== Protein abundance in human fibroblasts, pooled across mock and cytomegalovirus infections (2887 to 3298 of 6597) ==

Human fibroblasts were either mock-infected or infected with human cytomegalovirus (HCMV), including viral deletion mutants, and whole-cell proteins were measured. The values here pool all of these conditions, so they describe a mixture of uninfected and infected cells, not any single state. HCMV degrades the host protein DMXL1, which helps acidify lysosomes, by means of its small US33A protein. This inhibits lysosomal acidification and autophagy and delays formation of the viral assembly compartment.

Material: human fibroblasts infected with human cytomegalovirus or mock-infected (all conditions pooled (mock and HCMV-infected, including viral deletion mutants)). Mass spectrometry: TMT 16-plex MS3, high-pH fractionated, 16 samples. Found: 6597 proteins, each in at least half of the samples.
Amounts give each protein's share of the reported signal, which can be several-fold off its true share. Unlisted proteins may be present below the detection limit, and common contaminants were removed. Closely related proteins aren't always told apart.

  ZNF326, DBIRD complex subunit ZNF326; 68 ppm
  WDR12, Ribosome biogenesis protein WDR12; 67 ppm
  FNBP4, Formin-binding protein 4; 67 ppm
  ZNRD2, Protein ZNRD2; 67 ppm
  RRM2, Ribonucleoside-diphosphate reductase subunit M2; 67 ppm
  RAB3B, Ras-related protein Rab-3B; 67 ppm
  MCRIP1, Mapk-regulated corepressor-interacting protein 1; 67 ppm
  PELP1, Proline-, glutamic acid- and leucine-rich protein 1; 67 ppm
  OTULIN, Ubiquitin thioesterase otulin; 67 ppm
  VPS26C, Vacuolar protein sorting-associated protein 26C; 67 ppm
  MRPL40, Large ribosomal subunit protein mL40; 67 ppm
  SYNJ2, Synaptojanin-2; 67 ppm
  DHCR7, 7-dehydrocholesterol reductase; 67 ppm
  PPP4R2, Serine/threonine-protein phosphatase 4 regulatory subunit 2; 67 ppm
  KIF3B, Kinesin-like protein KIF3B; 67 ppm
  ARK2N, Protein ARK2N; 67 ppm
  WAPL, Wings apart-like protein homolog; 67 ppm
  MIPEP, Mitochondrial intermediate peptidase; 67 ppm
  ALDH6A1, Methylmalonate-semialdehyde/malonate-semialdehyde dehydrogenase [acylating], mitochondrial; 67 ppm
  TRIM3, Tripartite motif-containing protein 3; 67 ppm
  MAP2K4, Dual specificity mitogen-activated protein kinase kinase 4; 67 ppm
  KATNAL1, Katanin p60 ATPase-containing subunit A-like 1; 66 ppm
  RBMS2, RNA-binding motif, single-stranded-interacting protein 2; 66 ppm
  CAB39, Calcium-binding protein 39; 66 ppm
  CLEC16A, Protein CLEC16A; 66 ppm
  NDUFB6, NADH dehydrogenase [ubiquinone] 1 beta subcomplex subunit 6; 66 ppm
  PPM1B, Protein phosphatase 1B; 66 ppm
  UL35, Tegument protein UL35 from Human cytomegalovirus; 66 ppm
  EFHD1, EF-hand domain-containing protein D1; 66 ppm
  LSM14B, Protein LSM14 homolog B; 66 ppm
  TICAM2, TIR domain-containing adapter molecule 2; 66 ppm
  VPS25, Vacuolar protein-sorting-associated protein 25; 66 ppm
  FBLIM1, Filamin-binding LIM protein 1; 66 ppm
  MRPL21, Large ribosomal subunit protein bL21m; 66 ppm
  BMP2K, BMP-2-inducible protein kinase; 66 ppm
  MRPL30, Large ribosomal subunit protein uL30m; 66 ppm
  PRKRA, Interferon-inducible double-stranded RNA-dependent protein kinase activator A; 66 ppm
  RIMOC1, RAB7A-interacting MON1-CCZ1 complex subunit 1; 66 ppm
  VPS4A, Vacuolar protein sorting-associated protein 4A; 66 ppm
  ACOT2, Acyl-coenzyme A thioesterase 2, mitochondrial; 66 ppm
  TBC1D4, TBC1 domain family member 4; 66 ppm
  SRSF6, Serine/arginine-rich splicing factor 6; 66 ppm
  HMGN3, High mobility group nucleosome-binding domain-containing protein 3; 66 ppm
  TMCO1, Calcium load-activated calcium channel; 66 ppm
  ASS1, Argininosuccinate synthase; 66 ppm
  MRPL49, Large ribosomal subunit protein mL49; 66 ppm
  COBLL1, Cordon-bleu protein-like 1; 66 ppm
  MAP3K20, Mitogen-activated protein kinase kinase kinase 20; 66 ppm
  BCR, Breakpoint cluster region protein; 66 ppm
  FTSJ1, tRNA (cytidine(32)/guanosine(34)-2'-O)-methyltransferase; 66 ppm
  FMNL1, Formin-like protein 1; 66 ppm
  IRF2BP1, Interferon regulatory factor 2-binding protein 1; 66 ppm
  SH3PXD2A, SH3 and PX domain-containing protein 2A; 66 ppm
  SMN1, Survival motor neuron protein; 65 ppm
  RBM10, RNA-binding protein 10; 65 ppm
  UEVLD, Ubiquitin-conjugating enzyme E2 variant 3; 65 ppm
  PSMF1, Proteasome inhibitor PI31 subunit; 65 ppm
  CCDC186, Coiled-coil domain-containing protein 186; 65 ppm
  FTH1, Ferritin heavy chain; 65 ppm
  GALNT6, Polypeptide N-acetylgalactosaminyltransferase 6; 65 ppm
  RAB32, Ras-related protein Rab-32; 65 ppm
  TMED4, Transmembrane emp24 domain-containing protein 4; 65 ppm
  RAB4B, Ras-related protein Rab-4B; 65 ppm
  SLC39A14, Metal cation symporter ZIP14; 65 ppm
  MRPL10, Large ribosomal subunit protein uL10m; 65 ppm
  PNO1, RNA-binding protein PNO1; 65 ppm
  PCYT2, Ethanolamine-phosphate cytidylyltransferase; 65 ppm
  GTF3C3, General transcription factor 3C polypeptide 3; 65 ppm
  UTP18, U3 small nucleolar RNA-associated protein 18 homolog; 65 ppm
  POLD2, DNA polymerase delta subunit 2; 65 ppm
  TOX4, TOX high mobility group box family member 4; 65 ppm
  TRAPPC5, Trafficking protein particle complex subunit 5; 65 ppm
  ARHGAP21, Rho GTPase-activating protein 21; 65 ppm
  INTS1, Integrator complex subunit 1; 65 ppm
  DCTN5, Dynactin subunit 5; 65 ppm
  MRPL22, Large ribosomal subunit protein uL22m; 65 ppm
  UL145, Protein UL145 from Human cytomegalovirus; 65 ppm
  CHMP1B, Charged multivesicular body protein 1b; 64 ppm
  CD63, CD63 antigen; 64 ppm
  PIP4K2C, Phosphatidylinositol 5-phosphate 4-kinase type-2 gamma; 64 ppm
  STAT5A, Signal transducer and activator of transcription 5A; 64 ppm
  RABEP2, Rab GTPase-binding effector protein 2; 64 ppm
  GPX8, Probable glutathione peroxidase 8; 64 ppm
  PLEKHA2, Pleckstrin homology domain-containing family A member 2; 64 ppm
  TNRC6A, Trinucleotide repeat-containing gene 6A protein; 64 ppm
  BGN, Biglycan; 64 ppm
  NXN, Nucleoredoxin; 64 ppm
  CETN2, Centrin-2; 64 ppm
  COMMD2, COMM domain-containing protein 2; 64 ppm
  KIF23, Kinesin-like protein KIF23; 64 ppm
  RAB23, Ras-related protein Rab-23; 64 ppm
  CCPG1, Cell cycle progression protein 1; 64 ppm
  NDUFV3, NADH dehydrogenase [ubiquinone] flavoprotein 3, mitochondrial; 64 ppm
  PEX19, Peroxisomal biogenesis factor 19; 64 ppm
  RFC2, Replication factor C subunit 2; 64 ppm
  GCSH, Glycine cleavage system H protein, mitochondrial; 64 ppm
  ATP6V0A1, V-type proton ATPase 116 kDa subunit a 1; 64 ppm
  HMGCR, 3-hydroxy-3-methylglutaryl-coenzyme A reductase; 64 ppm
  FKBP14, Peptidyl-prolyl cis-trans isomerase FKBP14; 64 ppm
  PQBP1, Polyglutamine-binding protein 1; 64 ppm
  RCL1, RNA 3'-terminal phosphate cyclase-like protein; 64 ppm
  PPFIA1, Liprin-alpha-1; 64 ppm
  SCAF8, SR-related and CTD-associated factor 8; 64 ppm
  MORC2, ATPase MORC2; 64 ppm
  NCDN, Neurochondrin; 64 ppm
  MRPS17, Small ribosomal subunit protein uS17m; 64 ppm
  MT1A, Metallothionein-1A; 64 ppm
  MED12, Mediator of RNA polymerase II transcription subunit 12; 64 ppm
  H6PD, GDH/6PGL endoplasmic bifunctional protein; 64 ppm
  ABCB7, Iron-sulfur clusters transporter ABCB7, mitochondrial; 64 ppm
  NEMF, Ribosome quality control complex subunit NEMF; 64 ppm
  TRAPPC12, Trafficking protein particle complex subunit 12; 64 ppm
  IMPA1, Inositol monophosphatase 1; 63 ppm
  EXOSC3, Exosome complex component RRP40; 63 ppm
  WBP4, WW domain-binding protein 4; 63 ppm
  PSMG2, Proteasome assembly chaperone 2; 63 ppm
  NOP9, Nucleolar protein 9; 63 ppm
  GATAD2A, Transcriptional repressor p66-alpha; 63 ppm
  PPAT, Amidophosphoribosyltransferase; 63 ppm
  UBE3C, Ubiquitin-protein ligase E3C; 63 ppm
  UBE2H, Ubiquitin-conjugating enzyme E2 H; 63 ppm
  PLA2G4A, Cytosolic phospholipase A2; 63 ppm
  CMBL, Carboxymethylenebutenolidase homolog; 63 ppm
  QTRT1, Queuine tRNA-ribosyltransferase catalytic subunit 1; 63 ppm
  HSPB8, Heat shock protein beta-8; 63 ppm
  FMNL3, Formin-like protein 3; 63 ppm
  TTC27, Tetratricopeptide repeat protein 27; 63 ppm
  MAIP1, m-AAA protease-interacting protein 1, mitochondrial; 63 ppm
  SLC27A4, Long-chain fatty acid transport protein 4; 63 ppm
  TACO1, Translational activator of cytochrome c oxidase 1; 63 ppm
  IAH1, Isoamyl acetate-hydrolyzing esterase 1 homolog; 63 ppm
  TBC1D8B, TBC1 domain family member 8B; 63 ppm
  MEMO1, Protein MEMO1; 63 ppm
  WASHC2C, WASH complex subunit 2C; 63 ppm
  MRPL28, Large ribosomal subunit protein bL28m; 63 ppm
  CPNE2, Copine-2; 63 ppm
  GSK3B, Glycogen synthase kinase-3 beta; 63 ppm
  BROX, BRO1 domain-containing protein BROX; 63 ppm
  GABARAPL2, Gamma-aminobutyric acid receptor-associated protein-like 2; 63 ppm
  MRPS10, Small ribosomal subunit protein uS10m; 63 ppm
  PPIL3, Peptidyl-prolyl cis-trans isomerase-like 3; 63 ppm
  AGRN, Agrin; 63 ppm
  SEC11A, Signal peptidase complex catalytic subunit SEC11A; 63 ppm
  BCAS3, BCAS3 microtubule associated cell migration factor; 63 ppm
  MARK3, MAP/microtubule affinity-regulating kinase 3; 63 ppm
  CWC22, Pre-mRNA-splicing factor CWC22 homolog; 63 ppm
  AGFG1, Arf-GAP domain and FG repeat-containing protein 1; 62 ppm
  NDUFB5, NADH dehydrogenase [ubiquinone] 1 beta subcomplex subunit 5, mitochondrial; 62 ppm
  LRWD1, Leucine-rich repeat and WD repeat-containing protein 1; 62 ppm
  CEP43, Centrosomal protein 43; 62 ppm
  PIP4P1, Type 1 phosphatidylinositol 4,5-bisphosphate 4-phosphatase; 62 ppm
  RAVER1, Ribonucleoprotein PTB-binding 1; 62 ppm
  LAMTOR2, Ragulator complex protein LAMTOR2; 62 ppm
  CPQ, Carboxypeptidase Q; 62 ppm
  CCDC12, Coiled-coil domain-containing protein 12; 62 ppm
  ACOT13, Acyl-coenzyme A thioesterase 13; 62 ppm
  PIK3CA, Phosphatidylinositol 4,5-bisphosphate 3-kinase catalytic subunit alpha isoform; 62 ppm
  SLC9A1, Sodium/hydrogen exchanger 1; 62 ppm
  USE1, Vesicle transport protein USE1; 62 ppm
  GCDH, Glutaryl-CoA dehydrogenase, mitochondrial; 62 ppm
  IBTK, Inhibitor of Bruton tyrosine kinase; 62 ppm
  MTMR6, Phosphatidylinositol-3,5-bisphosphate 3-phosphatase MTMR6; 62 ppm
  ITCH, E3 ubiquitin-protein ligase Itchy homolog; 62 ppm
  POLR2D, DNA-directed RNA polymerase II subunit RPB4; 62 ppm
  SEC61A1, Protein transport protein Sec61 subunit alpha isoform 1; 62 ppm
  ASPSCR1, Tether containing UBX domain for GLUT4; 62 ppm
  C9orf78, Splicing factor C9orf78; 62 ppm
  BPGM, Bisphosphoglycerate mutase; 62 ppm
  RARS2, Probable arginine--tRNA ligase, mitochondrial; 62 ppm
  TRMT1L, tRNA (guanine(27)-N(2))-dimethyltransferase; 62 ppm
  GUK1, Guanylate kinase; 62 ppm
  SPATS2, Spermatogenesis-associated serine-rich protein 2; 62 ppm
  PRKCI, Protein kinase C iota type; 62 ppm
  NDUFS6, NADH dehydrogenase [ubiquinone] iron-sulfur protein 6, mitochondrial; 62 ppm
  BLTP3B, Bridge-like lipid transfer protein family member 3B; 62 ppm
  POLDIP2, Polymerase delta-interacting protein 2; 61 ppm
  TAB1, TGF-beta-activated kinase 1 and MAP3K7-binding protein 1; 61 ppm
  CCDC51, Mitochondrial potassium channel; 61 ppm
  LAMP2, Lysosome-associated membrane glycoprotein 2; 61 ppm
  PGAM5, Serine/threonine-protein phosphatase PGAM5, mitochondrial; 61 ppm
  CACNA2D1, Voltage-dependent calcium channel subunit alpha-2/delta-1; 61 ppm
  TOM1, Target of Myb1 membrane trafficking protein; 61 ppm
  RAB3A, Ras-related protein Rab-3A; 61 ppm
  MAPKAPK3, MAP kinase-activated protein kinase 3; 61 ppm
  SNRPD1, Small nuclear ribonucleoprotein Sm D1; 61 ppm
  CDK12, Cyclin-dependent kinase 12; 61 ppm
  PLS1, Plastin-1; 61 ppm
  TGFBRAP1, Transforming growth factor-beta receptor-associated protein 1; 61 ppm
  MED15, Mediator of RNA polymerase II transcription subunit 15; 61 ppm
  ATP6V0A2, V-type proton ATPase 116 kDa subunit a 2; 61 ppm
  CRYAB, Alpha-crystallin B chain; 61 ppm
  ATP6V1F, V-type proton ATPase subunit F; 61 ppm
  TGOLN2, Trans-Golgi network integral membrane protein 2; 61 ppm
  OGFR, Opioid growth factor receptor; 61 ppm
  COMMD10, COMM domain-containing protein 10; 61 ppm
  ACSF3, Malonate--CoA ligase ACSF3, mitochondrial; 61 ppm
  DPF2, Zinc finger protein ubi-d4; 61 ppm
  STAU2, Double-stranded RNA-binding protein Staufen homolog 2; 61 ppm
  GLYR1, Cytokine-like nuclear factor N-PAC; 61 ppm
  ALAS1, 5-aminolevulinate synthase, non-specific, mitochondrial; 61 ppm
  TTC39C, Tetratricopeptide repeat protein 39C; 61 ppm
  TIMP2, Metalloproteinase inhibitor 2; 60 ppm
  PRIM1, DNA primase small subunit; 60 ppm
  SNRPE, Small nuclear ribonucleoprotein E; 60 ppm
  ANKRD44, Serine/threonine-protein phosphatase 6 regulatory ankyrin repeat subunit B; 60 ppm
  UL95, Protein UL95 from Human cytomegalovirus; 60 ppm
  RNF113A, E3 ubiquitin-protein ligase RNF113A; 60 ppm
  KATNB1, Katanin p80 WD40 repeat-containing subunit B1; 60 ppm
  MTPAP, Poly(A) RNA polymerase, mitochondrial; 60 ppm
  POLR2G, DNA-directed RNA polymerase II subunit RPB7; 60 ppm
  MACROH2A2, Core histone macro-H2A.2; 60 ppm
  WDR46, WD repeat-containing protein 46; 60 ppm
  ARL1, ADP-ribosylation factor-like protein 1; 60 ppm
  DPP4, Dipeptidyl peptidase 4; 60 ppm
  HARS2, Histidine--tRNA ligase, mitochondrial; 60 ppm
  TMEM131, Transmembrane protein 131; 60 ppm
  APOL2, Apolipoprotein L2; 60 ppm
  GEMIN4, Gem-associated protein 4; 60 ppm
  GK, Glycerol kinase; 60 ppm
  ISY1, Pre-mRNA-splicing factor ISY1 homolog; 60 ppm
  CDK2, Cyclin-dependent kinase 2; 60 ppm
  MINPP1, Multiple inositol polyphosphate phosphatase 1; 60 ppm
  KIAA1217, Sickle tail protein homolog; 60 ppm
  AKAP1, A-kinase anchor protein 1, mitochondrial; 60 ppm
  TUT1, Speckle targeted PIP5K1A-regulated poly(A) polymerase; 60 ppm
  TIMP3, Metalloproteinase inhibitor 3; 60 ppm
  MRPL14, Large ribosomal subunit protein uL14m; 60 ppm
  RPAP1, RNA polymerase II-associated protein 1; 60 ppm
  MAEA, E3 ubiquitin-protein transferase MAEA; 60 ppm
  XRCC4, DNA repair protein XRCC4; 60 ppm
  UBQLN1, Ubiquilin-1; 59 ppm
  MLLT11, Protein AF1q; 59 ppm
  CRIP2, Cysteine-rich protein 2; 59 ppm
  DUT, Deoxyuridine 5'-triphosphate nucleotidohydrolase, mitochondrial; 59 ppm
  GPC1, Glypican-1; 59 ppm
  ARSB, Arylsulfatase B; 59 ppm
  GIGYF1, GRB10-interacting GYF protein 1; 59 ppm
  SEH1L, Nucleoporin SEH1; 59 ppm
  MRPS23, Small ribosomal subunit protein mS23; 59 ppm
  NMNAT1, Nicotinamide/nicotinic acid mononucleotide adenylyltransferase 1; 59 ppm
  CISD1, CDGSH iron-sulfur domain-containing protein 1; 59 ppm
  EXOSC5, Exosome complex component RRP46; 59 ppm
  GNAI3, Guanine nucleotide-binding protein G(i) subunit alpha-3; 59 ppm
  BCAP29, B-cell receptor-associated protein 29; 59 ppm
  SELENBP1, Methanethiol oxidase; 59 ppm
  ABI2, Abl interactor 2; 59 ppm
  CCZ1B, Vacuolar fusion protein CCZ1 homolog B; 59 ppm
  CTDP1, RNA polymerase II subunit A C-terminal domain phosphatase; 59 ppm
  CSTF2, Cleavage stimulation factor subunit 2; 59 ppm
  EMC4, ER membrane protein complex subunit 4; 59 ppm
  FBN1, Fibrillin-1; 59 ppm
  BAG4, BAG family molecular chaperone regulator 4; 59 ppm
  ACY1, Aminoacylase-1; 59 ppm
  ADD1, Alpha-adducin; 59 ppm
  TST, Thiosulfate sulfurtransferase; 59 ppm
  CHAMP1, Chromosome alignment-maintaining phosphoprotein 1; 59 ppm
  CDC23, Cell division cycle protein 23 homolog; 59 ppm
  SIRT1, NAD-dependent protein deacetylase sirtuin-1; 59 ppm
  PDRG1, p53 and DNA damage-regulated protein 1; 59 ppm
  LSM6, U6 snRNA-associated Sm-like protein LSm6; 59 ppm
  MRPL46, Large ribosomal subunit protein mL46; 58 ppm
  IPO11, Importin-11; 58 ppm
  HERC5, E3 ISG15--protein ligase HERC5; 58 ppm
  ATG5, Autophagy protein 5; 58 ppm
  GPT2, Alanine aminotransferase 2; 58 ppm
  MTMR9, Myotubularin-related protein 9; 58 ppm
  MRPL9, Large ribosomal subunit protein bL9m; 58 ppm
  ZC3H7A, Zinc finger CCCH domain-containing protein 7A; 58 ppm
  MADD, MAP kinase-activating death domain protein; 58 ppm
  ATG2A, Autophagy-related protein 2 homolog A; 58 ppm
  NVL, Nuclear valosin-containing protein-like; 58 ppm
  NDUFA12, NADH dehydrogenase [ubiquinone] 1 alpha subcomplex subunit 12; 58 ppm
  MTCH1, Mitochondrial carrier homolog 1; 58 ppm
  KRI1, Protein KRI1 homolog; 58 ppm
  TP53BP1, TP53-binding protein 1; 58 ppm
  RPS6KA2, Ribosomal protein S6 kinase alpha-2; 58 ppm
  CTSC, Dipeptidyl peptidase 1; 58 ppm
  WRNIP1, ATPase WRNIP1; 58 ppm
  DARS2, Aspartate--tRNA ligase, mitochondrial; 58 ppm
  UBE2A, Ubiquitin-conjugating enzyme E2 A; 58 ppm
  TEX264, Testis-expressed protein 264; 58 ppm
  FARP1, FERM, ARHGEF and pleckstrin domain-containing protein 1; 58 ppm
  NENF, Neudesin; 58 ppm
  DYSF, Dysferlin; 58 ppm
  TRABD, TraB domain-containing protein; 58 ppm
  TRIM21, E3 ubiquitin-protein ligase TRIM21; 58 ppm
  CAMK1, Calcium/calmodulin-dependent protein kinase type 1; 58 ppm
  GCC1, GRIP and coiled-coil domain-containing protein 1; 58 ppm
  MXRA5, Matrix-remodeling-associated protein 5; 58 ppm
  TIMM9, Mitochondrial import inner membrane translocase subunit Tim9; 58 ppm
  CHMP2B, Charged multivesicular body protein 2b; 57 ppm
  RCOR3, REST corepressor 3; 57 ppm
  ARRB2, Beta-arrestin-2; 57 ppm
  HMGA2, High mobility group protein HMGI-C; 57 ppm
  ELP3, Elongator complex protein 3; 57 ppm
  WDR91, WD repeat-containing protein 91; 57 ppm
  DNAJC16, DnaJ homolog subfamily C member 16; 57 ppm
  WDR45, WD repeat domain phosphoinositide-interacting protein 4; 57 ppm
  AUP1, Lipid droplet-regulating VLDL assembly factor AUP1; 57 ppm
  BABAM1, BRISC and BRCA1-A complex member 1; 57 ppm
  UBR7, Putative E3 ubiquitin-protein ligase UBR7; 57 ppm
  CTNNAL1, Alpha-catulin; 57 ppm
  BNIP1, Vesicle transport protein SEC20; 57 ppm
  ARMCX2, Armadillo repeat-containing X-linked protein 2; 57 ppm
  DDI2, Protein DDI1 homolog 2; 57 ppm
  NELFB, Negative elongation factor B; 57 ppm
  TRMT5, tRNA (guanine(37)-N(1))-methyltransferase; 57 ppm
  GTF3C4, General transcription factor 3C polypeptide 4; 57 ppm
  AFTPH, Aftiphilin; 57 ppm
  IDH3G, Isocitrate dehydrogenase [NAD] subunit gamma, mitochondrial; 57 ppm
  STAMBP, STAM-binding protein; 57 ppm
  TMSB10, Thymosin beta-10; 57 ppm
  SUMO3, Small ubiquitin-related modifier 3; 57 ppm
  PPCS, Phosphopantothenate--cysteine ligase; 57 ppm
  RALGAPB, Ral GTPase-activating protein subunit beta; 57 ppm
  DMAP1, DNA methyltransferase 1-associated protein 1; 57 ppm
  ORC4, Origin recognition complex subunit 4; 57 ppm
  CNN1, Calponin-1; 57 ppm
  GPD1L, Glycerol-3-phosphate dehydrogenase 1-like protein; 57 ppm
  EMC8, ER membrane protein complex subunit 8; 57 ppm
  CDKAL1, Threonylcarbamoyladenosine tRNA methylthiotransferase; 57 ppm
  GRPEL2, GrpE protein homolog 2, mitochondrial; 57 ppm
  COL4A2, Collagen alpha-2(IV) chain; 57 ppm
  OSBPL11, Oxysterol-binding protein-related protein 11; 57 ppm
  KDM3A, Lysine-specific demethylase 3A; 57 ppm
  TAF7, Transcription initiation factor TFIID subunit 7; 57 ppm
  ATP6V1G1, V-type proton ATPase subunit G 1; 57 ppm
  MMP14, Matrix metalloproteinase-14; 57 ppm
  NFIC, Nuclear factor 1 C-type; 57 ppm
  RABGEF1, Rab5 GDP/GTP exchange factor; 57 ppm
  MVB12A, Multivesicular body subunit 12A; 57 ppm
  ALG1, Chitobiosyldiphosphodolichol beta-mannosyltransferase; 56 ppm
  SCRIB, Protein scribble homolog; 56 ppm
  SAAL1, Protein SAAL1; 56 ppm
  ABRACL, Costars family protein ABRACL; 56 ppm
  NUP85, Nuclear pore complex protein Nup85; 56 ppm
  ATP5IF1, ATPase inhibitor, mitochondrial; 56 ppm
  NSRP1, Nuclear speckle splicing regulatory protein 1; 56 ppm
  CNOT9, CCR4-NOT transcription complex subunit 9; 56 ppm
  VPS51, Vacuolar protein sorting-associated protein 51 homolog; 56 ppm
  PEX3, Peroxisomal biogenesis factor 3; 56 ppm
  ARMC1, Armadillo repeat-containing protein 1; 56 ppm
  PHC2, Polyhomeotic-like protein 2; 56 ppm
  DHX37, Probable ATP-dependent RNA helicase DHX37; 56 ppm
  SLC44A2, Choline transporter-like protein 2; 56 ppm
  MRPL47, Large ribosomal subunit protein uL29m; 56 ppm
  LYPLA1, Acyl-protein thioesterase 1; 56 ppm
  METTL14, N(6)-adenosine-methyltransferase non-catalytic subunit METTL14; 56 ppm
  ANKRD17, Ankyrin repeat domain-containing protein 17; 56 ppm
  ARB2A, Cotranscriptional regulator ARB2A; 56 ppm
  RHOB, Rho-related GTP-binding protein RhoB; 56 ppm
  PAK4, Serine/threonine-protein kinase PAK 4; 56 ppm
  TRAF2, TNF receptor-associated factor 2; 56 ppm
  NCBP2, Nuclear cap-binding protein subunit 2; 56 ppm
  CHP1, Calcineurin B homologous protein 1; 56 ppm
  TBC1D23, TBC1 domain family member 23; 56 ppm
  JUNB, Transcription factor JunB; 56 ppm
  TMEM165, Putative divalent cation/proton antiporter TMEM165; 56 ppm
  HTRA2, Serine protease HTRA2, mitochondrial; 56 ppm
  MALT1, Mucosa-associated lymphoid tissue lymphoma translocation protein 1; 55 ppm
  MAP7D3, MAP7 domain-containing protein 3; 55 ppm
  CYB5B, Cytochrome b5 type B; 55 ppm
  DENND4A, C-myc promoter-binding protein; 55 ppm
  MPDZ, Multiple PDZ domain protein; 55 ppm
  ATP5F1D, ATP synthase F(1) complex subunit delta, mitochondrial; 55 ppm
  RNPS1, RNA-binding protein with serine-rich domain 1; 55 ppm
  MRPL4, Large ribosomal subunit protein uL4m; 55 ppm
  RRP15, RRP15-like protein; 55 ppm
  ERAL1, GTPase Era, mitochondrial; 55 ppm
  SDF2, Stromal cell-derived factor 2; 55 ppm
  COASY, Bifunctional coenzyme A synthase; 55 ppm
  TIMM23, Mitochondrial import inner membrane translocase subunit Tim23; 55 ppm
  POLR1E, DNA-directed RNA polymerase I subunit RPA49; 55 ppm
  GABPA, GA-binding protein alpha chain; 55 ppm
  LARP6, La-related protein 6; 55 ppm
  ARG2, Arginase-2, mitochondrial; 55 ppm
  ZC3HC1, Zinc finger C3HC-type protein 1; 55 ppm
  AAR2, Protein AAR2 homolog; 55 ppm
  WWTR1, WW domain-containing transcription regulator protein 1; 55 ppm
  GDAP2, Ganglioside-induced differentiation-associated protein 2; 55 ppm
  HMGN2, Non-histone chromosomal protein HMG-17; 55 ppm
  UL47, Inner tegument protein from Human cytomegalovirus; 55 ppm
  RABL6, Rab-like protein 6; 55 ppm
  SIRT2, NAD-dependent protein deacetylase sirtuin-2; 55 ppm
  DOCK11, Dedicator of cytokinesis protein 11; 55 ppm
  NT5C, 5'(3')-deoxyribonucleotidase, cytosolic type; 55 ppm
  FAM118B, Protein FAM118B; 55 ppm
  TIMM13, Mitochondrial import inner membrane translocase subunit Tim13; 54 ppm
  TP53RK, EKC/KEOPS complex subunit TP53RK; 54 ppm
  PFDN4, Prefoldin subunit 4; 54 ppm
  LCMT1, Leucine carboxyl methyltransferase 1; 54 ppm
  MSTO1, Protein misato homolog 1; 54 ppm
  NCSTN, Nicastrin; 54 ppm
  CHM, Rab proteins geranylgeranyltransferase component A 1; 54 ppm
  NEK7, Serine/threonine-protein kinase Nek7; 54 ppm
  DUSP12, Dual specificity protein phosphatase 12; 54 ppm
  TCF25, Ribosome quality control complex subunit TCF25; 54 ppm
  TMED5, Transmembrane emp24 domain-containing protein 5; 54 ppm
  MARCKSL1, MARCKS-related protein; 54 ppm
  MOB1B, MOB kinase activator 1B; 54 ppm
  RPP40, Ribonuclease P protein subunit p40; 54 ppm
  PAFAH1B3, Platelet-activating factor acetylhydrolase IB subunit alpha1; 54 ppm
  PLXNB2, Plexin-B2; 54 ppm
  TBL1X, F-box-like/WD repeat-containing protein TBL1X; 54 ppm
  SNRNP27, U4/U6.U5 small nuclear ribonucleoprotein 27 kDa protein; 54 ppm
  CYGB, Cytoglobin; 54 ppm
  EHBP1L1, EH domain-binding protein 1-like protein 1; 54 ppm
  ODR4, Protein odr-4 homolog; 54 ppm
  TUBGCP3, Gamma-tubulin complex component 3; 54 ppm
  MAGI1, Membrane-associated guanylate kinase, WW and PDZ domain-containing protein 1; 54 ppm
  EPB41, Protein 4.1; 54 ppm
  OTUD4, OTU domain-containing protein 4; 54 ppm